== Vitis vinifera VIT_19s0014g02750 – Vesicle-fusing ATPase ==

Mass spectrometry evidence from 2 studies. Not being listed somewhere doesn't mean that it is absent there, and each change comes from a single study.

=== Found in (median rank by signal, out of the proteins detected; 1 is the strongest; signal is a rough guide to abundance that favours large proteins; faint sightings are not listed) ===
• berry mesocarp	rank 440 of 1400 (1 study)
• young leaf (Vitis vinifera with Grapevine red blotch virus)	rank 790 of 2400 (1 study)
• young leaf	rank 830 of 2400 (1 study)
• leaf petiole (Vitis vinifera with Grapevine red blotch virus)	rank 1400 of 4000 (1 study)
• leaf petiole	rank 1700 of 3900 (1 study)
• leaf (Vitis vinifera with Grapevine red blotch virus)	rank 1500 of 3000 (1 study)
• leaf	rank 1500 of 2900 (1 study)

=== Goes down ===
• berry mesocarp of Niagara Rosada grapevine | post-veraison vs pre-veraison | 6-fold (n=3)
• berry mesocarp of Niagara Rosada grapevine | post-veraison vs veraison | 3.9-fold (n=3)